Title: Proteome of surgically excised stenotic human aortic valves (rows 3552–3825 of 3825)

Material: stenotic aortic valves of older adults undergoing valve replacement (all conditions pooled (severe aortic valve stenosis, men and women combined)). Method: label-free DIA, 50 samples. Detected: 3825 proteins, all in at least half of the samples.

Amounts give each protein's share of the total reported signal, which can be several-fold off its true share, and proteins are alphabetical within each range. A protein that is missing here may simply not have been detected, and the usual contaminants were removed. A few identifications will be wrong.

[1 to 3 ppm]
Gene	Protein
AAMP	Angio-associated migratory cell protein
ABAT	4-aminobutyrate aminotransferase, mitochondrial
ABCD3	ATP-binding cassette sub-family D member 3
ABHD16A	Phosphatidylserine lipase ABHD16A
ABLIM3	Actin-binding LIM protein 3
ACSF3	Malonate--CoA ligase ACSF3, mitochondrial
ACSS1	Acetyl-coenzyme A synthetase 2-like, mitochondrial
ADAM15	Disintegrin and metalloproteinase domain-containing protein 15
ADAMTS4	A disintegrin and metalloproteinase with thrombospondin motifs 4
ADGRA2	Adhesion G protein-coupled receptor A2
AGFG2	Arf-GAP domain and FG repeat-containing protein 2
AHCYL1	S-adenosylhomocysteine hydrolase-like protein 1
AIFM2	Ferroptosis suppressor protein 1
AKAP13	A-kinase anchor protein 13
AKT2	RAC-beta serine/threonine-protein kinase
ALG12	Dol-P-Man:Man(7)GlcNAc(2)-PP-Dol alpha-1,6-mannosyltransferase
ANKHD1	Ankyrin repeat and KH domain-containing protein 1
ANKRD13A	Ankyrin repeat domain-containing protein 13A
AP1S1	AP-1 complex subunit sigma-1A
ARL15	ADP-ribosylation factor-like protein 15
ARMCX2	Armadillo repeat-containing X-linked protein 2
ARVCF	Splicing regulator ARVCF
ATE1	Arginyl-tRNA--protein transferase 1
ATP6AP1	V-type proton ATPase subunit S1
ATP6V1D	V-type proton ATPase subunit D
ATXN3	Ataxin-3
B3GNT9	UDP-GlcNAc:betaGal beta-1,3-N-acetylglucosaminyltransferase 9
BBS1	BBSome complex member BBS1
BBS2	BBSome complex member BBS2
BCKDK	Branched-chain alpha-ketoacid dehydrogenase kinase
BLOC1S1	Biogenesis of lysosome-related organelles complex 1 subunit 1
CARS2	Probable cysteine--tRNA ligase, mitochondrial
CCDC90B	Coiled-coil domain-containing protein 90B, mitochondrial
CD8A	T-cell surface glycoprotein CD8 alpha chain
CDC73	Parafibromin
CELF1	CUGBP Elav-like family member 1
CHMP2A	Charged multivesicular body protein 2a
CHST12	Carbohydrate sulfotransferase 12
CLEC18A/CLEC18B/CLEC18C	C-type lectin domain family 18 member A
CLIC3	Chloride intracellular channel protein 3
CNNM3	Metal transporter CNNM3
CNOT3	CCR4-NOT transcription complex subunit 3
COMMD1	COMM domain-containing protein 1
CPM	Carboxypeptidase M
CPSF7	Cleavage and polyadenylation specificity factor subunit 7
CRLF3	Cytokine receptor-like factor 3
CST6	Cystatin-M
CSTF1	Cleavage stimulation factor subunit 1
CTDSP1	Carboxy-terminal domain RNA polymerase II polypeptide A small phosphatase 1
CUL1	Cullin-1
DARS2	Aspartate--tRNA ligase, mitochondrial
DHX36	ATP-dependent DNA/RNA helicase DHX36
DNAJC7	DnaJ homolog subfamily C member 7
DNAJC9	DnaJ homolog subfamily C member 9
DOCK2	Dedicator of cytokinesis protein 2
DOHH	Deoxyhypusine hydroxylase
DSP	Desmoplakin
EIF2B2	Translation initiation factor eIF2B subunit beta
EIF2B4	Translation initiation factor eIF2B subunit delta
ELP3	Elongator complex protein 3
EOGT	EGF domain-specific O-linked N-acetylglucosamine transferase
ERBIN	Erbin
EXT2	Exostosin-2
FADD	FAS-associated death domain protein
FAM8A1	Protein FAM8A1
FAM98A	Protein FAM98A
FCN2	Ficolin-2
FGFR1	Fibroblast growth factor receptor 1
FMNL1	Formin-like protein 1
FMO3	Flavin-containing monooxygenase 3
FMR1	Fragile X messenger ribonucleoprotein 1
FNDC3B	Fibronectin type III domain-containing protein 3B
FPGT	Fucose-1-phosphate guanylyltransferase
FSTL3	Follistatin-related protein 3
FUT11	GDP-fucose protein O-fucosyltransferase 4
GAK	Cyclin-G-associated kinase
GALNS	N-acetylgalactosamine-6-sulfatase
GALNT16	Polypeptide N-acetylgalactosaminyltransferase 16
GALNT5	Polypeptide N-acetylgalactosaminyltransferase 5
GBF1	Golgi-specific brefeldin A-resistance guanine nucleotide exchange factor 1
GLIPR1	Glioma pathogenesis-related protein 1
GOLGA5	Golgin subfamily A member 5
HARS2	Histidine--tRNA ligase, mitochondrial
HAT1	Histone acetyltransferase type B catalytic subunit
HDDC3	Guanosine-3',5'-bis(diphosphate) 3'-pyrophosphohydrolase MESH1
HSF1	Heat shock factor protein 1
HTT	Huntingtin
IBA57	Iron-sulfur cluster assembly factor IBA57, mitochondrial
IGSF3	Immunoglobulin superfamily member 3
IKBKB	Inhibitor of nuclear factor kappa-B kinase subunit beta
IMPACT	Protein IMPACT
INPP5D	Phosphatidylinositol 3,4,5-trisphosphate 5-phosphatase 1
IPO9	Importin-9
IRAK4	Interleukin-1 receptor-associated kinase 4
ITGA4	Integrin alpha-4
ITPR2	Inositol 1,4,5-trisphosphate-gated calcium channel ITPR2
JAG1	Protein jagged-1
KCMF1	E3 ubiquitin-protein ligase KCMF1
KIF1B	Kinesin-like protein KIF1B
KIF2A	Kinesin-like protein KIF2A
LAIR1	Leukocyte-associated immunoglobulin-like receptor 1
LAMC3	Laminin subunit gamma-3
LOXL2	Lysyl oxidase homolog 2
LPCAT1	Lysophosphatidylcholine acyltransferase 1
LRRC15	Leucine-rich repeat-containing protein 15
LYRM7	Complex III assembly factor LYRM7
MAN2A2	Alpha-mannosidase 2x
MAP2K1	Dual specificity mitogen-activated protein kinase kinase 1
MAP2K3	Dual specificity mitogen-activated protein kinase kinase 3
MAP4K5	Mitogen-activated protein kinase kinase kinase kinase 5
MATN4	Matrilin-4
ME3	NADP-dependent malic enzyme, mitochondrial
MEGF10	Multiple epidermal growth factor-like domains protein 10
MEST	Mesoderm-specific transcript homolog protein
MFN1	Mitofusin-1
MFN2	Mitofusin-2
MIF4GD	MIF4G domain-containing protein
MMGT1	ER membrane protein complex subunit 5
MMS19	MMS19 nucleotide excision repair protein homolog
MOCS2	Molybdopterin synthase catalytic subunit
MON2	Protein MON2 homolog
MRE11	Double-strand break repair protein MRE11
MRPL13	Large ribosomal subunit protein uL13m
MRPL37	Large ribosomal subunit protein mL37
MSR1	Macrophage scavenger receptor types I and II
MTM1	Myotubularin
NAA15	N-alpha-acetyltransferase 15, NatA auxiliary subunit
NDEL1/NDE1	Nuclear distribution protein nudE-like 1
NDUFB1	NADH dehydrogenase [ubiquinone] 1 beta subcomplex subunit 1
NDUFB7	NADH dehydrogenase [ubiquinone] 1 beta subcomplex subunit 7
NDUFS6	NADH dehydrogenase [ubiquinone] iron-sulfur protein 6, mitochondrial
NELFA	Negative elongation factor A
NFS1	Cysteine desulfurase
NFYC	Nuclear transcription factor Y subunit gamma
NHLRC3	NHL repeat-containing protein 3
NPL	N-acetylneuraminate lyase
NPR2	Atrial natriuretic peptide receptor 2
NR3C1	Glucocorticoid receptor
NUDCD1	NudC domain-containing protein 1
NUP37	Nucleoporin Nup37
NUP98	Nuclear pore complex protein Nup98-Nup96
OAS1	2'-5'-oligoadenylate synthase 1
OGFR	Opioid growth factor receptor
OGT	UDP-N-acetylglucosamine--peptide N-acetylglucosaminyltransferase 110 kDa subunit
OS9	Protein OS-9
OSBPL10	Oxysterol-binding protein-related protein 10
OSBPL1A	Oxysterol-binding protein-related protein 1
OTULIN	Ubiquitin thioesterase otulin
PAAF1	Proteasomal ATPase-associated factor 1
PAK1	Serine/threonine-protein kinase PAK 1
PAM	Peptidyl-glycine alpha-amidating monooxygenase
PANX1	Pannexin-1
PARP9	Protein mono-ADP-ribosyltransferase PARP9
PDGFRL	Platelet-derived growth factor receptor-like protein
PDHX	Pyruvate dehydrogenase protein X component, mitochondrial
PELO	Protein pelota homolog
PLAT	Tissue-type plasminogen activator
PLXND1	Plexin-D1
PNKP	Bifunctional polynucleotide phosphatase/kinase
PNPLA6	Patatin-like phospholipase domain-containing protein 6
POGLUT1	Protein O-glucosyltransferase 1
PPL	Periplakin
PPM1G	Protein phosphatase 1G
PPOX	Protoporphyrinogen oxidase
PPP2R5E	Serine/threonine-protein phosphatase 2A 56 kDa regulatory subunit epsilon isoform
PPP3CC	Serine/threonine-protein phosphatase 2B catalytic subunit gamma isoform
PPP6R3	Serine/threonine-protein phosphatase 6 regulatory subunit 3
PREPL	Prolyl endopeptidase-like
PRKAR1B	cAMP-dependent protein kinase type I-beta regulatory subunit
PSMG3	Proteasome assembly chaperone 3
PTBP3	Polypyrimidine tract-binding protein 3
PTP4A2	Protein tyrosine phosphatase type IVA 2
PTPN9	Tyrosine-protein phosphatase non-receptor type 9
PTPRE	Receptor-type tyrosine-protein phosphatase epsilon
PTPRJ	Receptor-type tyrosine-protein phosphatase eta
QRICH1	Transcriptional regulator QRICH1
RAB1B	Ras-related protein Rab-1B
RAB3GAP2	Rab3 GTPase-activating protein non-catalytic subunit
RAB3IL1	Guanine nucleotide exchange factor for Rab-3A
RBM22	Pre-mRNA-splicing factor RBM22
RBM4B	RNA-binding protein 4B
RBMS3	RNA-binding motif, single-stranded-interacting protein 3
RDH13	Retinol dehydrogenase 13
RELCH	RAB11-binding protein RELCH
RFTN2	Raftlin-2
RHOJ	Rho-related GTP-binding protein RhoJ
RIT1	GTP-binding protein Rit1
RMDN3	Regulator of microtubule dynamics protein 3
RNASEH2C	Ribonuclease H2 subunit C
RPIA	Ribose-5-phosphate isomerase
RRM1	Ribonucleoside-diphosphate reductase large subunit
SAFB	Scaffold attachment factor B1
SASH1	SAM and SH3 domain-containing protein 1
SBSPON	Somatomedin-B and thrombospondin type-1 domain-containing protein
SCRN3	Secernin-3
SELENOO	Protein adenylyltransferase SelO, mitochondrial
SESTD1	SEC14 domain and spectrin repeat-containing protein 1
SETD3	Actin-histidine N-methyltransferase
SIRT2	NAD-dependent protein deacetylase sirtuin-2
SIRT3	NAD-dependent protein deacetylase sirtuin-3, mitochondrial
SLC25A22	Mitochondrial glutamate carrier 1
SLC27A3	Long-chain fatty acid transport protein 3
SLC27A4	Long-chain fatty acid transport protein 4
SLC35F6	Solute carrier family 35 member F6
SLC39A7	Zinc transporter SLC39A7
SLC41A3	Solute carrier family 41 member 3
SMAD4	Mothers against decapentaplegic homolog 4
SPATA20	Spermatogenesis-associated protein 20
SPG21	Maspardin
SRGAP1/SRGAP2	SLIT-ROBO Rho GTPase-activating protein 1
SRP19	Signal recognition particle 19 kDa protein
SRXN1	Sulfiredoxin-1
SSU72	RNA polymerase II subunit A C-terminal domain phosphatase SSU72
STARD5	StAR-related lipid transfer protein 5
STARD9/KIF13B/KIF16B/…	StAR-related lipid transfer protein 9
STX4	Syntaxin-4
STX5	Syntaxin-5
STXBP2	Syntaxin-binding protein 2
SUOX	Sulfite oxidase, mitochondrial
SYMPK	Symplekin
TAB1	TGF-beta-activated kinase 1 and MAP3K7-binding protein 1
TBC1D2B	TBC1 domain family member 2B
TBCE	Tubulin-specific chaperone E
TCEAL4	Transcription elongation factor A protein-like 4
TGFBRAP1	Transforming growth factor-beta receptor-associated protein 1
THEM6	Protein THEM6
THEMIS2	Protein THEMIS2
TLR3	Toll-like receptor 3
TOMM22	Mitochondrial import receptor subunit TOM22 homolog
TPCN1	Two pore channel protein 1
TPD52	Tumor protein D52
TRAPPC11	Trafficking protein particle complex subunit 11
TRAPPC12	Trafficking protein particle complex subunit 12
TRAPPC2L	Trafficking protein particle complex subunit 2-like protein
TRAPPC6B	Trafficking protein particle complex subunit 6B
TTYH3	Protein tweety homolog 3
TUBGCP2	Gamma-tubulin complex component 2
UBAC1	Ubiquitin-associated domain-containing protein 1
UBE2B	Ubiquitin-conjugating enzyme E2 B
UBE2F	NEDD8-conjugating enzyme UBE2F
UBE3A	Ubiquitin-protein ligase E3A
UBR1	E3 ubiquitin-protein ligase UBR1
UNC5B	Netrin receptor UNC5B
USP47	Ubiquitin carboxyl-terminal hydrolase 47
VPS33A	Vacuolar protein sorting-associated protein 33A
VPS37A	Vacuolar protein sorting-associated protein 37A
WDR81	WD repeat-containing protein 81
WFS1	Wolframin
YY1	Transcriptional repressor protein YY1
ZC3HAV1L	Zinc finger CCCH-type antiviral protein 1-like
ZFR	Zinc finger RNA-binding protein
ZNF428	Zinc finger protein 428

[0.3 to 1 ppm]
Symbol	Protein
DDHD2	Triacylglycerol hydrolase DDHD2
DHCR7	7-dehydrocholesterol reductase
DNAJB12	DnaJ homolog subfamily B member 12
EXD2	Exonuclease 3'-5' domain-containing protein 2
GID8	Glucose-induced degradation protein 8 homolog
GIGYF2	GRB10-interacting GYF protein 2
GIPC1	PDZ domain-containing protein GIPC1
HEMK2	Methyltransferase HEMK2
ITFG1	T-cell immunomodulatory protein
JMJD7	Bifunctional peptidase and (3S)-lysyl hydroxylase JMJD7
PARVB	Beta-parvin
PEX5	Peroxisomal targeting signal 1 receptor
RALGAPB	Ral GTPase-activating protein subunit beta
SIDT2	SID1 transmembrane family member 2
SLC9A1	Sodium/hydrogen exchanger 1
SYAP1	Synapse-associated protein 1
THSD7A	Thrombospondin type-1 domain-containing protein 7A
TMLHE	Trimethyllysine dioxygenase, mitochondrial
TRIP11	Thyroid receptor-interacting protein 11
UMAD1	UBAP1-MVB12-associated (UMA)-domain containing protein 1
VPS37B	Vacuolar protein sorting-associated protein 37B
ZNF185	Zinc finger protein 185